# TNFRSF6B (TNFR-Cys domain-containing protein), Gallus gallus

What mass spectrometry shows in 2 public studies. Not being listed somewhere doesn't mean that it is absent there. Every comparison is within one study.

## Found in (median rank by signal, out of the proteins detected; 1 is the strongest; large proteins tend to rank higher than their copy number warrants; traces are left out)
egg vitelline membrane: #70 of 120 (1 study)

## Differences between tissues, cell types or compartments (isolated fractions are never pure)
migrasomes (collagen) vs cell body [Gallus gallus embryo cells]: 3.9x lower (n=3)
migrasomes (trypsin) vs cell body [Gallus gallus embryo cells]: 4.4x lower (n=2)